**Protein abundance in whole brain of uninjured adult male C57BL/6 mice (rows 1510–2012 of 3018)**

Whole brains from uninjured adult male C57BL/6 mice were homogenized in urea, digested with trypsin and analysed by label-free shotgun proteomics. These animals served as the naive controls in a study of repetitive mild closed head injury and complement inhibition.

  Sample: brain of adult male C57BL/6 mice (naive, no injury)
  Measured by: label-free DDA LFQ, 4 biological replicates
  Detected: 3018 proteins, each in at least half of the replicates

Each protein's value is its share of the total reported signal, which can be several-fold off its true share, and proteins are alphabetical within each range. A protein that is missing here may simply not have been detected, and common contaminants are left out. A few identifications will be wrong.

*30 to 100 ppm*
Abcb7 [Q61102]; Ablim1 [Q8K4G5]; Acaa1a/Acaa1b [Q921H8]; Acad8 [Q9D7B6]; Acadm [P45952]; Adgrl3 [Q80TS3]; Adprh [P54923]; Adsl [P54822]; Agfg1 [Q8K2K6]; Ak5 [Q920P5]; Akr7a2 [Q8CG76]; Alad [P10518]; Anxa2 [P07356]; Apex1 [P28352]; Apmap [Q9D7N9]; Arcn1 [Q5XJY5]; Arhgap44 [Q5SSM3]; Atg7 [Q9D906]; Bag6 [Q9Z1R2]; Banf1 [O54962]; Bcl2l13 [P59017]; Bcs1l [Q9CZP5]; Braf [P28028]; Brsk1 [Q5RJI5]; C2cd2l [Q80X80]; Cacnb4 [Q8R0S4].
Capns1 [O88456]; Caprin1 [Q60865]; Cbx3 [P23198]; Ccar2 [Q8VDP4]; Cenpv [Q9CXS4]; Chordc1 [Q9D1P4]; Clpp [O88696]; Clybl [Q8R4N0]; Cmas [Q99KK2]; Cmpk2 [Q3U5Q7]; Comtd1 [Q8BIG7]; Cpne1 [Q8C166]; Crkl [P47941]; Cul2 [Q9D4H8]; Cyb5a [P56395]; Cyth2 [P63034]; Dcps [Q9DAR7]; Dctn3 [Q9Z0Y1]; Ddc [O88533]; Ddx17 [Q501J6]; Decr1 [Q9CQ62]; Dhrs1 [Q99L04]; Dock3 [Q8CIQ7]; Dst [Q91ZU6]; Dynlt3 [P56387]; Eci2 [Q9WUR2].
Eftud2 [O08810]; Eif3e [P60229]; Eif3l [Q8QZY1]; Eml2 [Q7TNG5]; Epn2 [Q8CHU3]; Eri3 [Q8C460]; Erp44 [Q9D1Q6]; Exoc5 [Q3TPX4]; Faah [O08914]; Fah [P35505]; Fhl1 [P97447]; Gabra1 [P62812]; Gabrb3 [P63080]; Gabrg2 [P22723]; Gale [Q8R059]; Gas7 [Q60780]; Gdpd1 [Q9CRY7]; Gnai3 [Q9DC51]; Gng13 [Q9JMF3]; Grk2 [Q99MK8]; Grm5 [Q3UVX5]; Gss [P51855]; Hcn2 [O88703]; Hint2 [Q9D0S9]; Hip1r [Q9JKY5]; Hnrnpa0 [Q9CX86].
Hnrnpll [Q921F4]; Hsd17b12 [O70503]; Hsdl1 [Q8BTX9]; Hsdl2 [Q2TPA8]; Iars1 [Q8BU30]; Ide [Q9JHR7]; Ipo9 [Q91YE6]; Khdrbs1 [Q60749]; Lactb [Q9EP89]; Lars1 [Q8BMJ2]; Lrrc47 [Q505F5]; Lrrc8a [Q80WG5]; Lypla1 [P97823]; Map6d1 [Q14BB9]; Mark2 [Q05512]; Mars1 [Q68FL6]; Mat2b [Q99LB6]; Mpp1 [P70290]; Mpst [Q99J99]; Mrps27 [Q8BK72]; Mtap [Q9CQ65]; Mtch1 [Q791T5]; Mtfr1l [Q9CWE0]; Mtmr1 [Q9Z2C4]; Myh14 [Q6URW6]; Ndufb2 [Q9CPU2].
Ndufv3 [Q8BK30]; Nectin1 [Q9JKF6]; Nfu1 [Q9QZ23]; Nif3l1 [Q9EQ80]; Nit1 [Q8VDK1]; Nlgn2 [Q69ZK9]; Nol3 [Q9D1X0]; Nova1 [Q9JKN6]; Nudt2 [P56380]; Nudt21 [Q9CQF3]; Ociad1 [Q9CRD0]; Olfm1 [O88998]; Pak3 [Q61036]; Pdap1 [Q3UHX2]; Pdcd5 [P56812]; Pdia4 [P08003]; Pdk2 [Q9JK42]; Pef1 [Q8BFY6]; Pfas [Q5SUR0]; Pfdn5 [Q9WU28]; Phpt1 [Q9DAK9]; Pip4k2a [O70172]; Pip4k2c [Q91XU3]; Plcxd3 [Q8BLJ3]; Pld3 [O35405]; Pmm1 [O35621].
Pnp [P23492]; Ppm1f [Q8CGA0]; Ppp1r1a [Q9ERT9]; Ppp1r2 [Q9DCL8]; Ppp6c [Q9CQR6]; Ppt1 [O88531]; Prkcd [P28867]; Prune1 [Q8BIW1]; Psmd14 [O35593]; Psmd4 [O35226]; Psme1 [P97371]; Ptges2 [Q8BWM0]; Puf60 [Q3UEB3]; Rab12 [P35283]; Rab21 [P35282]; Rab3b [Q9CZT8]; Rab5b [P61021]; Rasgrf2 [P70392]; Rbmx [Q9WV02]; Rbp1 [Q00915]; Reep2 [Q8VCD6]; Rheb [Q921J2]; Rpl21 [O09167]; Rpl31 [P62900]; Rpl8 [P62918]; Rps24 [P62849].
Rps6 [P62754]; Ruvbl1 [P60122]; S100a1 [P56565]; Sae1 [Q9R1T2]; Scp2 [P32020]; Sgtb [Q8VD33]; Shroom2 [A2ALU4]; Sik3 [Q6P4S6]; Slc25a25 [A2ASZ8]; Slc6a9 [P28571]; Snph [Q80U23]; Snrnp70 [Q62376]; Snrpd2 [P62317]; Snrpd3 [P62320]; Snrpe [P62305]; Snta1 [Q61234]; Snx5 [Q9D8U8]; Snx6 [Q6P8X1]; Sri [Q6P069]; Strn3 [Q9ERG2]; Tbc1d10b [Q8BHL3]; Tecpr1 [Q80VP0]; Thnsl1 [Q8BH55]; Timm44 [O35857]; Timm8a1 [Q9WVA2]; Tiprl [Q8BH58].
Tmem30a [Q8VEK0]; Tmx4 [Q8C0L0]; Tom1 [O88746]; Tomm40 [Q9QYA2]; Tpp1 [O89023]; Trap1 [Q9CQN1]; Trim9 [Q8C7M3]; Txn2 [P97493]; Uba2 [Q9Z1F9]; Uba3 [Q8C878]; Ube2k [P61087]; Ube3a [O08759]; Ubr4 [A2AN08]; Usp15 [Q8R5H1]; Vps16 [Q920Q4]; Vps26a [P40336]; Vps50 [Q8CI71]; Wasf3 [Q8VHI6]; Wdr13 [Q91V09].

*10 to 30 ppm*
Abhd10 [Q6PE15]; Abracl [Q4KML4]; Acaca [Q5SWU9]; Acot11 [Q8VHQ9]; Adcy5 [P84309]; Afdn [Q9QZQ1]; Agpat3 [Q9D517]; Aimp2 [Q8R010]; Aip [O08915]; Akt3 [Q9WUA6]; Aldh3a2 [P47740]; Aldh4a1 [Q8CHT0]; Alyref/Alyref2 [O08583]; Ap3s1 [Q9DCR2]; Api5 [O35841]; Arf4 [P61750]; Arfgef2 [A2A5R2]; Arfgef3 [Q3UGY8]; Arhgap32 [Q811P8]; Arl8a [Q8VEH3]; Armc6 [Q8BNU0]; Arpp19 [P56212].
Atg3 [Q9CPX6]; Atp6ap2 [Q9CYN9]; Atpaf1 [Q811I0]; Bag5 [Q8CI32]; Bcas3 [Q8CCN5]; Bcr [Q6PAJ1]; Cacng8 [Q8VHW2]; Camkk1 [Q8VBY2]; Camkk2 [Q8C078]; Capn5 [O08688]; Carhsp1 [Q9CR86]; Cat [P24270]; Ccdc136 [Q3TVA9]; Ccdc177 [Q3UHB8]; Ccny [Q8BGU5]; Cdc42bpa [Q3UU96]; Cdv3 [Q4VAA2]; Chl1 [P70232]; Chp1 [P61022]; Cirbp [P60824]; Cit [P49025]; Clasp1 [Q80TV8].
Clint1 [Q99KN9]; Clip1 [Q922J3]; Clstn1 [Q9EPL2]; Cmbl [Q8R1G2]; Cnn3 [Q9DAW9]; Coasy [Q9DBL7]; Coro2a [Q8C0P5]; Cpne4 [Q8BLR2]; Crbn [Q8C7D2]; Crtc1 [Q68ED7]; Cryzl1 [Q921W4]; Csnk1d [Q9DC28]; Cttnbp2 [B9EJA2]; Cul4b [A2A432]; Cygb [Q9CX80]; Dctn6 [Q9WUB4]; Dhx15 [O35286]; Diras1 [Q91Z61]; Dlgap1 [Q9D415]; Dlgap3 [Q6PFD5]; Dlgap4 [B1AZP2]; Dnajb11 [Q99KV1].
Dnajb2 [Q9QYI5]; Dock4 [P59764]; Drg2 [Q9QXB9]; Dtna [Q9D2N4]; Dync1i2 [O88487]; Echdc1 [Q9D9V3]; Ecpas [Q6PDI5]; Ehd4 [Q9EQP2]; Eif3f [Q9DCH4]; Eif3g [Q9Z1D1]; Eif3i [Q9QZD9]; Eif3j1/Eif3j2 [Q3UGC7]; Eif3m [Q99JX4]; Eif4a3 [Q91VC3]; Eif4g2 [Q62448]; Eif4g3 [Q80XI3]; Eif5 [P59325]; Elfn2 [Q68FM6]; Elmo2 [Q8BHL5]; Elp1 [Q7TT37]; Emc1 [Q8C7X2]; Eml4 [Q3UMY5].
Entpd2 [O55026]; Ephx1 [Q9D379]; Ergic1 [Q9DC16]; Ethe1 [Q9DCM0]; Ewsr1 [Q61545]; Exoc1 [Q8R3S6]; Exoc2 [Q9D4H1]; Exoc3 [Q6KAR6]; Exoc4 [O35382]; Exoc7 [O35250]; Exoc8 [Q6PGF7]; Fahd1 [Q8R0F8]; Fam136a [Q9CR98]; Fam162a [Q9D6U8]; Fam171a2 [A2A699]; Fam177a1 [Q8BR63]; Farsa [Q8C0C7]; Fkbp3 [Q62446]; Fn3krp [Q8K274]; Fubp1 [Q91WJ8]; Fyn [P39688]; Gatd1 [Q8BFQ8].
Glg1 [Q61543]; Glrx5 [Q80Y14]; Gmpr [Q9DCZ1]; Gnb4 [P29387]; Gng12 [Q9DAS9]; Golga3 [P55937]; Gorasp2 [Q99JX3]; Gpr37l1 [Q99JG2]; Grpel1 [Q99LP6]; Gstm7 [Q80W21]; Gtf2i [Q9ESZ8]; H1-0 [P10922]; Hcn1 [O88704]; Hdlbp [Q8VDJ3]; Hint3 [Q9CPS6]; Hmgcl [P38060]; Hmgcs1 [Q8JZK9]; Hook3 [Q8BUK6]; Hp1bp3 [Q3TEA8]; Hsd17b11 [Q9EQ06]; Hsd17b8 [P50171]; Idi1 [P58044].
Iglon5 [Q8HW98]; Igsf21 [Q7TNR6]; Inpp5a [Q7TNC9]; Isca1 [Q9D924]; Itm2b [O89051]; Jpt1 [P97825]; Kalrn [A2CG49]; Kcna1 [P16388]; Kcnj10 [Q9JM63]; Kiaa1549 [Q68FD9]; Kpna4 [O35343]; Kpna6 [O35345]; Kras [P32883]; Lgals1 [P16045]; Lnpk [Q7TQ95]; Lrrc59 [Q922Q8]; M6pr [P24668]; Mboat7 [Q8CHK3]; Mccc2 [Q3ULD5]; Mdp1 [Q9D967]; Mecr [Q9DCS3]; Mlf2 [Q99KX1].
Mmut [P16332]; Mpp3 [O88910]; Mrpl12 [Q9DB15]; Mrps9 [Q9D7N3]; Mrtfb [P59759]; Mtrex [Q9CZU3]; Mtx1 [P47802]; Nadk2 [Q8C5H8]; Necab1 [Q8BG18]; Nedd4 [P46935]; Nipsnap3b [Q9CQE1]; Nit2 [Q9JHW2]; Nos1 [Q9Z0J4]; Nploc4 [P60670]; Nrn1 [Q8CFV4]; Nrxn2 [E9Q7X7]; Nucb1 [Q02819]; Nudcd3 [Q8R1N4]; Ociad2 [Q9D8W7]; Ocrl [Q6NVF0]; Oplah [Q8K010]; Osbp [Q3B7Z2].
Oscp1 [Q8BHW2]; Oxsr1 [Q6P9R2]; Padi2 [Q08642]; Pakap [O54931]; Pcbp3 [P57722]; Pcp4l1 [Q6W8Q3]; Pcyt2 [Q922E4]; Pdpk1 [Q9Z2A0]; Pepd [Q11136]; Pfdn2 [O70591]; Pfdn6 [Q03958]; Pgm3 [Q9CYR6]; Pithd1 [Q8BWR2]; Pitpnc1 [Q8K4R4]; Pitpnm2 [Q6ZPQ6]; Pkia [P63248]; Pkp4 [Q68FH0]; Plcg1 [Q62077]; Plppr4 [Q7TME0]; Ppp1cc [P63087]; Ppp6r2 [Q8R3Q2]; Prodh [Q9WU79].
Prpsap1 [Q9D0M1]; Prrt3 [Q6PE13]; Psmd9 [Q9CR00]; Psph [Q99LS3]; Pten [O08586]; Ptk2 [P34152]; Ptpn23 [Q6PB44]; Ptpn5 [P54830]; Ptprn [Q60673]; Q8C3W1 (Uncharacterized protein C1orf198 homolog); Rab11fip5 [Q8R361]; Rabep1 [O35551]; Rabl6 [Q5U3K5]; Rangap1 [P46061]; Rap2a [Q80ZJ1]; Rasgrf1 [P27671]; Rbm14 [Q8C2Q3]; Rimbp2 [Q80U40]; Rmdn3 [Q3UJU9]; Rnf14 [Q9JI90]; Rnmt [Q9D0L8]; Robo2 [Q7TPD3].
Rpl13a [P19253]; Rpl18a [P62717]; Rpl23a [P62751]; Rpl24 [Q8BP67]; Rpl27 [P61358]; Rpl32 [P62911]; Rpl38 [Q9JJI8]; Rps15 [P62843]; Rps21 [Q9CQR2]; Rps27 [Q6ZWU9]; Rptor [Q8K4Q0]; Rragc/Rragd [Q99K70]; Rsu1 [Q01730]; Ruvbl2 [Q9WTM5]; S100a13 [P97352]; S100a5 [P63084]; Sar1a [P36536]; Scamp3 [O35609]; Scarb2 [O35114]; Scfd1 [Q8BRF7]; Scg5 [P12961]; Sh3gl3 [Q62421].
Sh3glb1 [Q9JK48]; Sipa1l1 [Q8C0T5]; Skt [A2AQ25]; Slc17a6 [Q8BLE7]; Slc25a23 [Q6GQS1]; Slc25a42 [Q8R0Y8]; Slc25a46 [Q9CQS4]; Slc27a4 [Q91VE0]; Slc6a3 [Q61327]; Slc7a14 [Q8BXR1]; Slk [O54988]; Smap2 [Q7TN29]; Snrpa [Q62189]; Snx4 [Q91YJ2]; Sorbs1 [Q62417]; Sord [Q64442]; Sort1 [Q6PHU5]; Spag9 [Q58A65]; Sparcl1 [P70663]; Srgap2 [Q91Z67]; Srpk2 [O54781]; Srsf3 [P84104].
Stk32c [Q8QZV4]; Stoml2 [Q99JB2]; Stub1 [Q9WUD1]; Stx6 [Q9JKK1]; Suclg2 [Q9Z2I8]; Syt12 [Q920N7]; Tagln [P37804]; Th [P24529]; Them4 [Q3UUI3]; Tjp1 [P39447]; Tln1 [P26039]; Tm9sf2 [P58021]; Tmem109 [Q3UBX0]; Tmod1 [P49813]; Tmpo [Q61029]; Tmx3 [Q8BXZ1]; Tnik [P83510]; Tomm34 [Q9CYG7]; Tpm4 [Q6IRU2]; Tpr [F6ZDS4]; Trnt1 [Q8K1J6]; Tsc22d1/Tsc22d4 [P62500].
Tsnax [Q9QZE7]; Tuba8 [Q9JJZ2]; Txndc17 [Q9CQM5]; Txnrd2 [Q9JLT4]; Uba5 [Q8VE47]; Uchl5 [Q9WUP7]; Uggt1 [Q6P5E4]; Vps13a [Q5H8C4]; Vps28 [Q9D1C8]; Vps53 [Q8CCB4]; Vwa5a [Q99KC8]; Wdr48 [Q8BH57]; Wdr54 [Q9R0D8]; Wfs1 [P56695]; Yif1b [Q9CX30]; Zyg11b [Q3UFS0].